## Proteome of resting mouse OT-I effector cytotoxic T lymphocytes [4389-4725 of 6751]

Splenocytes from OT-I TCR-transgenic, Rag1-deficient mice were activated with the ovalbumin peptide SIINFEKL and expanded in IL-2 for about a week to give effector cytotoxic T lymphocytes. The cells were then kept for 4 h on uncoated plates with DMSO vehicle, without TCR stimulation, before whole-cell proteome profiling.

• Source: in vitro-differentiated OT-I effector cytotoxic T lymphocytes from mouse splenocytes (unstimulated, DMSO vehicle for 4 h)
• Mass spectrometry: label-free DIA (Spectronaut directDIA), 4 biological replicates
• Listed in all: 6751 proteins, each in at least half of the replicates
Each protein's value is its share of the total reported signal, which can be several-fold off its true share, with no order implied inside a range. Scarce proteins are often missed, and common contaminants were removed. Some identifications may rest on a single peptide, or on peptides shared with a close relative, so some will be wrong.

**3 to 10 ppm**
• A0A087WNL7 – Snf2-related CREBBP activator protein
• A0A1Y7VME9 – Kinase D-interacting substrate 220
• A2AN61 – CDKN1A interacting zinc finger protein 1, isoform CRA_d
• Aagab – Alpha- and gamma-adaptin-binding protein p34
• Aar2 – Protein AAR2 homolog
• Abhd6 – Monoacylglycerol lipase ABHD6
• Acad8 – Isobutyryl-CoA dehydrogenase, mitochondrial
• Acd – Adrenocortical dysplasia protein
• Acsf3 – Malonate--CoA ligase ACSF3, mitochondrial
• Aen – Apoptosis-enhancing nuclease
• Agap3 – Arf-GAP with GTPase, ANK repeat and PH domain-containing protein 3
• Ahcyl1 – S-adenosylhomocysteine hydrolase-like protein 1
• Ahdc1 – Transcription factor Gibbin
• Akap1 – A-kinase anchor protein 1, mitochondrial
• Alg9 – Alpha-1,2-mannosyltransferase ALG9
• Alkbh3 – Alpha-ketoglutarate-dependent dioxygenase alkB homolog 3
• Ankrd33b – Ankyrin repeat domain-containing protein 33B
• Ankrd52 – Serine/threonine-protein phosphatase 6 regulatory ankyrin repeat subunit C
• Arfgap3 – ADP-ribosylation factor GTPase-activating protein 3
• Arid4a – AT-rich interactive domain-containing protein 4A
• Arid5a – AT-rich interactive domain-containing protein 5A
• Armt1 – Damage-control phosphatase ARMT1
• As3mt – Arsenite methyltransferase
• Atp6v0c – V-type proton ATPase 16 kDa proteolipid subunit c
• Atp6v1g2 – V-type proton ATPase subunit G 2
• Atp8b4 – Phospholipid-transporting ATPase
• Bid – BH3-interacting domain death agonist
• Blm – RecQ-like DNA helicase BLM
• Blvrb – Flavin reductase (NADPH)
• Borcs5 – BLOC-1-related complex subunit 5
• Bpnt2 – Golgi-resident adenosine 3',5'-bisphosphate 3'-phosphatase
• Bst2 – Bone marrow stromal antigen 2
• Bud13 – BUD13 homolog
• C3 – Complement C3
• Cbll1 – E3 ubiquitin-protein ligase Hakai
• Ccdc71l – Coiled-coil domain-containing 71-like
• Ccnl1 – Cyclin-L1
• Ccnl2 – Cyclin-L2
• Cd93 – Complement component C1q receptor
• Cdca5 – Sororin
• Cdk12 – Cyclin-dependent kinase 12
• Cdk2ap1 – Cyclin-dependent kinase 2-associated protein 1
• Cep152 – Centrosomal protein of 152 kDa
• Cers4 – Ceramide synthase 4
• Cetn3 – Centrin-3
• Cgas – Cyclic GMP-AMP synthase
• Chek1 – Serine/threonine-protein kinase Chk1
• Chid1 – Chitinase domain-containing protein 1
• Chmp1b1 – Charged multivesicular body protein 1B1
• Chmp7 – Charged multivesicular body protein 7
• Chsy1 – Chondroitin sulfate synthase 1
• Cic – Protein capicua homolog
• Cisd3 – CDGSH iron-sulfur domain-containing protein 3, mitochondrial
• Ckap2 – Cytoskeleton-associated protein 2
• Clpb – Mitochondrial disaggregase
• Cmc2 – COX assembly mitochondrial protein 2 homolog
• Cmpk2 – UMP-CMP kinase 2, mitochondrial
• Cnst – Consortin
• Commd6 – COMM domain-containing protein 6
• Commd8 – COMM domain-containing protein 8
• Coq3 – Ubiquinone biosynthesis O-methyltransferase, mitochondrial
• Coq7 – NADPH-dependent 3-demethoxyubiquinone 3-hydroxylase, mitochondrial
• Coq8b – Atypical kinase COQ8B, mitochondrial
• Cox17 – Cytochrome c oxidase copper chaperone
• Cpped1 – Serine/threonine-protein phosphatase CPPED1
• Cth – Cystathionine gamma-lyase
• Custos – Protein CUSTOS
• Cyp11a1 – Cholesterol side-chain cleavage enzyme, mitochondrial
• Cytip – Cytohesin-interacting protein
• Daam1 – Disheveled-associated activator of morphogenesis 1
• Dapk2 – Death-associated protein kinase 2
• Dars2 – Aspartate--tRNA ligase, mitochondrial
• Dcaf5 – DDB1- and CUL4-associated factor 5
• Dcakd – Dephospho-CoA kinase domain-containing protein
• Dcun1d3 – DCN1-like protein 3
• Dda1 – DET1- and DDB1-associated protein 1
• Dgke – Diacylglycerol kinase epsilon
• Dguok – Deoxyguanosine kinase, mitochondrial
• Dhx34 – Probable ATP-dependent RNA helicase DHX34
• Dnajc5 – DnaJ homolog subfamily C member 5
• Dpcd – Protein DPCD
• Dpm3 – Dolichol-phosphate mannosyltransferase subunit 3
• Dsn1 – Kinetochore-associated protein DSN1 homolog
• Dusp5 – Dual specificity protein phosphatase
• Dync1li2 – Cytoplasmic dynein 1 light intermediate chain 2
• Eaf1 – ELL-associated factor 1
• Ecsit – Evolutionarily conserved signaling intermediate in Toll pathway, mitochondrial
• Ei24 – Etoposide-induced protein 2.4
• Eif4ebp2 – Eukaryotic translation initiation factor 4E-binding protein 2
• Elf2 – ETS-related transcription factor Elf-2
• Elf4 – ETS-related transcription factor Elf-4
• Elp5 – Elongator complex protein 5
• Elp6 – Elongator complex protein 6
• Engase – Cytosolic endo-beta-N-acetylglucosaminidase
• Epb41l3 – Band 4.1-like protein 3
• Epm2aip1 – EPM2A-interacting protein 1
• Ergic2 – Endoplasmic reticulum-Golgi intermediate compartment protein 2
• Eri3 – ERI1 exoribonuclease 3
• Ero1b – ERO1-like protein beta
• Exoc6 – Exocyst complex component 6
• Eya3 – Protein phosphatase EYA3
• F8a1 – 40-kDa huntingtin-associated protein
• F8VQG7 – NEDD4-binding protein 2
• Fam118b – Protein FAM118B
• Fam91a1 – Protein FAM91A1
• Fbxo22 – F-box only protein 22
• Fbxo3 – F-box only protein 3
• Fbxo30 – F-box only protein 30
• Fdft1 – Squalene synthase
• Fgd3 – FYVE, RhoGEF and PH domain-containing protein 3
• Ftsj1 – tRNA (cytidine(32)/guanosine(34)-2'-O)-methyltransferase
• Fut8 – Alpha-(1,6)-fucosyltransferase
• Galnt3 – Polypeptide N-acetylgalactosaminyltransferase 3
• Gba2 – Non-lysosomal glucosylceramidase
• Gcc2 – GRIP and coiled-coil domain-containing protein 2
• Gfer – FAD-linked sulfhydryl oxidase ALR
• Ggps1 – Geranylgeranyl pyrophosphate synthase
• Glmp – Glycosylated lysosomal membrane protein
• Gns – N-acetylglucosamine-6-sulfatase
• Golm1 – Golgi membrane protein 1
• Gramd1b – Protein Aster-B
• Gramd4 – GRAM domain-containing protein 4
• Gripap1 – GRIP1-associated protein 1
• Grn – Progranulin
• Gstz1 – Maleylacetoacetate isomerase
• Gtf2h1 – General transcription factor IIH subunit 1
• H2bc26 – Histone H2B type 3-B
• Hacd2 – Very-long-chain (3R)-3-hydroxyacyl-CoA dehydratase 2
• Havcr2 – Hepatitis A virus cellular receptor 2 homolog
• Hax1 – HCLS1-associated protein X-1
• Helz – Probable helicase with zinc finger domain
• Hikeshi – Protein Hikeshi
• Hint2 – Adenosine 5'-monophosphoramidase HINT2
• Hsdl1 – Inactive hydroxysteroid dehydrogenase-like protein 1
• Hsh2d – Hematopoietic SH2 domain-containing protein
• Hus1 – Checkpoint protein HUS1
• Iba57 – Iron-sulfur cluster assembly factor IBA57, mitochondrial
• Ier3ip1 – Immediate early response 3-interacting protein 1
• Irak4 – Interleukin-1 receptor-associated kinase 4
• Jagn1 – Protein jagunal homolog 1
• Jun – Transcription factor Jun
• Kat8 – Histone acetyltransferase KAT8
• Katnb1 – Katanin p80 WD40 repeat-containing subunit B1
• Kctd5 – BTB/POZ domain-containing protein KCTD5
• Kdm4a – Lysine-specific demethylase 4A
• Kdm4c – Lysine-specific demethylase 4C
• Kdm5a – Lysine-specific demethylase 5A
• Kdsr – 3-ketodihydrosphingosine reductase
• Kif14 – Kinesin-like protein KIF14
• Kifbp – KIF-binding protein
• Klc2 – Kinesin light chain 2
• Klf13 – Krueppel-like factor 13
• Lage3 – EKC/KEOPS complex subunit Lage3
• Lama2 – Laminin subunit alpha-2
• Lclat1 – Lysocardiolipin acyltransferase 1
• Lef1 – Lymphoid enhancer-binding factor 1
• Lemd2 – LEM domain-containing protein 2
• Lgals9 – Galectin-9
• Lias – Lipoyl synthase, mitochondrial
• Lrrc8a – Volume-regulated anion channel subunit LRRC8A
• Ly6e – Lymphocyte antigen 6E
• Maip1 – m-AAA protease-interacting protein 1, mitochondrial
• Map2k7 – Dual specificity mitogen-activated protein kinase kinase 7
• Map3k7 – Mitogen-activated protein kinase kinase kinase 7
• Mapk6 – Mitogen-activated protein kinase 6
• Mccc2 – Methylcrotonoyl-CoA carboxylase beta chain, mitochondrial
• Meaf6 – Chromatin modification-related protein MEAF6
• Med18 – Mediator of RNA polymerase II transcription subunit 18
• Med22 – Mediator of RNA polymerase II transcription subunit 22
• Med25 – Mediator of RNA polymerase II transcription subunit 25
• Med4 – Mediator of RNA polymerase II transcription subunit 4
• Med8 – Mediator of RNA polymerase II transcription subunit 8
• Mettl2 – tRNA N(3)-cytidine methyltransferase METTL2
• Mfn2 – Mitofusin-2
• Mgmt – Methylated-DNA--protein-cysteine methyltransferase
• Mis12 – Protein MIS12 homolog
• Mkrn2 – E3 ubiquitin-protein ligase makorin-2
• Mlycd – Malonyl-CoA decarboxylase, mitochondrial
• Mocos – Molybdenum cofactor sulfurase
• Mphosph6 – M-phase phosphoprotein 6
• Mrpl3 – Large ribosomal subunit protein uL3m
• Mrpl30 – Large ribosomal subunit protein uL30m
• Mrpl32 – Large ribosomal subunit protein bL32m
• Mrpl43 – Large ribosomal subunit protein mL43
• Mrps10 – Small ribosomal subunit protein uS10m
• Mrps21 – Small ribosomal subunit protein bS21m
• Mrps25 – Small ribosomal subunit protein mS25
• Naa38 – N-alpha-acetyltransferase 38, NatC auxiliary subunit
• Nabp1 – SOSS complex subunit B2
• Nars2 – Asparaginyl-tRNA synthetase
• Nde1 – Nuclear distribution protein nudE homolog 1
• Ndufaf3 – NADH dehydrogenase [ubiquinone] 1 alpha subcomplex assembly factor 3
• Ndufb3 – NADH dehydrogenase [ubiquinone] 1 beta subcomplex subunit 3
• Ndufb7 – NADH dehydrogenase [ubiquinone] 1 beta subcomplex subunit 7
• Nedd9 – Enhancer of filamentation 1
• Nfkbid – NF-kappa-B inhibitor delta
• Nkap – NF-kappa-B-activating protein
• Nme4 – Nucleoside diphosphate kinase, mitochondrial
• Nsmaf – Protein FAN
• Nsmce1 – Non-structural maintenance of chromosomes element 1 homolog
• Nsmce2 – E3 SUMO-protein ligase NSE2
• Nucb2 – Nucleobindin-2
• Nudt4 – Diphosphoinositol polyphosphate phosphohydrolase 2
• Osbpl11 – Oxysterol-binding protein-related protein 11
• Pars2 – Probable proline--tRNA ligase, mitochondrial
• Pdcd1 – Programmed cell death protein 1
• Pdzd8 – PDZ domain-containing protein 8
• Pea15 – Astrocytic phosphoprotein PEA-15
• Pex16 – Peroxisomal membrane protein PEX16
• Pex3 – Peroxisomal biogenesis factor 3
• Pgghg – Protein-glucosylgalactosylhydroxylysine glucosidase
• Pias1 – E3 SUMO-protein ligase PIAS1
• Pias4 – E3 SUMO-protein ligase PIAS4
• Pim1 – Serine/threonine-protein kinase pim-1
• Pitpnm1 – Membrane-associated phosphatidylinositol transfer protein 1
• Poglut2 – Protein O-glucosyltransferase 2
• Pole4 – DNA polymerase epsilon subunit 4
• Polk – DNA polymerase kappa
• Polr2i – DNA-directed RNA polymerase II subunit RPB9
• Polr3c – DNA-directed RNA polymerase III subunit RPC3
• Pon3 – Serum paraoxonase/lactonase 3
• Ppcs – Phosphopantothenate--cysteine ligase
• Ppm1h – Protein phosphatase 1H
• Ppp2cb – Serine/threonine-protein phosphatase 2A catalytic subunit beta isoform
• Ppp3cc – Serine/threonine-protein phosphatase 2B catalytic subunit gamma isoform
• Prcp – Lysosomal Pro-X carboxypeptidase
• Prkrip1 – PRKR-interacting protein 1
• Prmt6 – Protein arginine N-methyltransferase 6
• Prrc2b – Protein PRRC2B
• Psen1 – Presenilin-1
• Psrc1 – Proline/serine-rich coiled-coil protein 1
• Ptgr1 – Prostaglandin reductase 1
• Ptpmt1 – Phosphatidylglycerophosphatase and protein-tyrosine phosphatase 1
• Ptpra – Receptor-type tyrosine-protein phosphatase alpha
• Ptrhd1 – Putative peptidyl-tRNA hydrolase PTRHD1
• Pusl1 – tRNA pseudouridine synthase-like 1
• Pwwp3a – PWWP domain-containing DNA repair factor 3A
• Q3TTL0 – Uncharacterized protein C3orf38 homolog
• Q3U6N9 – UPF0488 protein C8orf33 homolog
• Q80WR5 – UPF0688 protein C1orf174 homolog
• Q91WE4 – UPF0729 protein C18orf32 homolog
• Q9CRC3 – UPF0235 protein C15orf40 homolog
• R3hdm1 – R3H domain-containing 1
• Rai1 – Retinoic acid-induced protein 1
• Ralgapb – Ral GTPase-activating protein subunit beta
• Reep4 – Receptor expression-enhancing protein 4
• Relch – RAB11-binding protein RELCH
• Rex1bd – Required for excision 1-B domain-containing protein
• Rin3 – Ras and Rab interactor 3
• Rmdn1 – Regulator of microtubule dynamics protein 1
• Rnf2 – E3 ubiquitin-protein ligase RING2
• Rnf7 – RING-box protein 2
• Sass6 – Spindle assembly abnormal protein 6 homolog
• Serhl – Serine hydrolase-like protein
• Serinc1 – Serine incorporator 1
• Sf3b5 – Splicing factor 3B subunit 5
• Sfxn2 – Sideroflexin-2
• Sgo1 – Shugoshin 1
• Sharpin – Sharpin
• Shc1 – SHC-transforming protein 1
• Sit1 – Signaling threshold-regulating transmembrane adapter 1
• Slc12a4 – Solute carrier family 12 member 4
• Slc25a15 – Mitochondrial ornithine transporter 1
• Slc25a40 – Mitochondrial glutathione transporter SLC25A40
• Slc27a4 – Long-chain fatty acid transport protein 4
• Slc33a1 – Acetyl-coenzyme A transporter 1
• Slc35e1 – Solute carrier family 35 member E1
• Slc39a8 – Metal cation symporter ZIP8
• Slc7a3 – Cationic amino acid transporter 3
• Slc7a6os – Probable RNA polymerase II nuclear localization protein SLC7A6OS
• Smg6 – Telomerase-binding protein EST1A
• Snrnp27 – U4/U6.U5 small nuclear ribonucleoprotein 27 kDa protein
• Snupn – Snurportin-1
• Snx18 – Sorting nexin-18
• Sord – Sorbitol dehydrogenase
• Sp140 – Sp140 nuclear body protein
• Sp2 – Transcription factor Sp2
• Sp3 – Transcription factor Sp3
• Sp4 – Transcription factor Sp4
• Sphk2 – Sphingosine kinase 2
• Spp1 – Osteopontin
• Stam – Signal transducing adapter molecule 1
• Stambp – STAM-binding protein
• Steep1 – STING ER exit protein
• Stx16 – Syntaxin-16
• Surf1 – Surfeit locus protein 1
• Sytl1 – Synaptotagmin-like protein 1
• Tacc1 – Transforming acidic coiled-coil-containing protein 1
• Taf5 – Transcription initiation factor TFIID subunit 5
• Tanc1 – Protein TANC1
• Tbc1d17 – TBC1 domain family member 17
• Tbc1d5 – TBC1 domain family member 5
• Tbpl1 – TATA box-binding protein-like 1
• Tcf25 – Ribosome quality control complex subunit TCF25
• Telo2 – Telomere length regulation protein TEL2 homolog
• Tex2 – Testis-expressed protein 2
• Thg1l – Probable tRNA(His) guanylyltransferase
• Tmem115 – Transmembrane protein 115
• Tmem254 – Transmembrane protein 254
• Tmprss13 – Transmembrane protease serine 13
• Tnfaip3 – Tumor necrosis factor alpha-induced protein 3
• Tnfaip8 – Tumor necrosis factor alpha-induced protein 8
• Tnik – Traf2 and NCK-interacting protein kinase
• Tor1b – Torsin-1B
• Tp53rkb – EKC/KEOPS complex subunit Tp53rkb
• Tprg1l – Tumor protein p63-regulated gene 1-like protein
• Trappc9 – Trafficking protein particle complex subunit 9
• Trim65 – E3 ubiquitin-protein ligase TRIM65
• Trip10 – Cdc42-interacting protein 4
• Trmt11 – tRNA (guanine(10)-N(2))-methyltransferase TRMT11
• Tsen2 – tRNA-splicing endonuclease subunit Sen2
• Ttc38 – Tetratricopeptide repeat protein 38
• Ttc9c – Tetratricopeptide repeat protein 9C
• Tubgcp4 – Gamma-tubulin complex component 4
• Txn2 – Thioredoxin, mitochondrial
• Ube2g2 – Ubiquitin-conjugating enzyme E2 G2
• Ube2r2 – Ubiquitin-conjugating enzyme E2 R2
• Ubxn6 – UBX domain-containing protein 6
• Uckl1 – Uridine-cytidine kinase-like 1
• Uevld – Ubiquitin-conjugating enzyme E2 variant 3
• Uimc1 – BRCA1-A complex subunit RAP80
• Usp34 – Ubiquitin carboxyl-terminal hydrolase 34
• Usp38 – Ubiquitin carboxyl-terminal hydrolase 38
• Vamp3 – Vesicle-associated membrane protein 3
• Vipas39 – Spermatogenesis-defective protein 39 homolog
• Vkorc1l1 – Vitamin K epoxide reductase complex subunit 1-like protein 1
• Vma12 – Vacuolar ATPase assembly protein VMA12
• Vps72 – Vacuolar protein sorting-associated protein 72 homolog
• Vti1a – Vesicle transport through interaction with t-SNAREs homolog 1A
• Vwa8 – von Willebrand factor A domain-containing protein 8
• Whr1 – Winged helix repair factor 1
• Wwox – WW domain-containing oxidoreductase
• Zfand5 – AN1-type zinc finger protein 5
• Znf22 – Zinc finger protein 22
• Znf592 – Zinc finger protein 592
• Znf654 – Zinc finger protein 654
• Znhit6 – Box C/D snoRNA protein 1